== IL24, Interleukin-24 in Homo sapiens ==

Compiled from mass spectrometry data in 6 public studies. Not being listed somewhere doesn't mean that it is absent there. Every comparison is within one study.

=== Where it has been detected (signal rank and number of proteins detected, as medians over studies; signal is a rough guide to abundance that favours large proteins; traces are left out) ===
MelJuSo cells — #730 of 6700 (1 study)

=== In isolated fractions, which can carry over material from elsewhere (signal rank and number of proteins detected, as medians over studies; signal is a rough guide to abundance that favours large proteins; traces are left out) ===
fibroblasts, culture medium — #210 of 1700 (1 study)

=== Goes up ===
riboflavin-deficient vs 1 µM riboflavin medium, 144 h [human A375 melanoma cells]: 3.8× (n=5)

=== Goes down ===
LYN knockout vs wild type [secreted proteins in serum-free conditioned medium of human HS-5 bone marrow stromal cells]: quantified only in LYN WT (n=3)
long-term estrogen-deprived (LTED) vs parental, both serum-starved and unstimulated [human MCF7 breast cancer cells]: quantified only in parental 0 min (n=3)
long-term estrogen deprivation vs parental regular medium [human MCF7 breast cancer cells]: 5.6× (n=3)